Title: OGFOD3 (Fe2OG dioxygenase domain-containing protein) in Gallus gallus

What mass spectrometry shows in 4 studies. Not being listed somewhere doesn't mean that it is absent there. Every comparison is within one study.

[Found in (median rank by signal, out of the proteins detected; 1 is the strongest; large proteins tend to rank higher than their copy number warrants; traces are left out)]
  liver: #320 of 5300 (1 study)
  midbrain: #3000 of 5800 (1 study)

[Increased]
  chondrogenic micromass cultures from chicken embryonic limb bud chondroprogenitor cells; day 6 vs day 1 of chondrogenic culture: 2.5x (n=3)

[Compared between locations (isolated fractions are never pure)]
  Gallus gallus embryo cells; migrasomes (collagen) vs cell body: 2.6x higher (n=3)
  Gallus gallus embryo cells; migrasomes (trypsin) vs cell body: 2.5x higher (n=2)